Title: KRT19 Keratin, type I cytoskeletal 19, Gallus gallus [O93256]

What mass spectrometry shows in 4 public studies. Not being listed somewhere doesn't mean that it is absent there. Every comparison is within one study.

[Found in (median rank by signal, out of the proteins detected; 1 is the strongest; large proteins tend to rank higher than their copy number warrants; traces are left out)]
- egg tooth: no. 25 of 1400 (1 study)
- bursa of Fabricius (Gallus gallus with Reticuloendotheliosis virus): no. 68 of 5600 (1 study)
- upper beak epithelium: no. 210 of 1500 (1 study)
- midbrain: no. 760 of 5800 (1 study)

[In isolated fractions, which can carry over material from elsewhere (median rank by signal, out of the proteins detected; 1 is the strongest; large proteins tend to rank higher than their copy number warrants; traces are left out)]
- DT40 cells, chromatin: no. 130 of 4200 (1 study)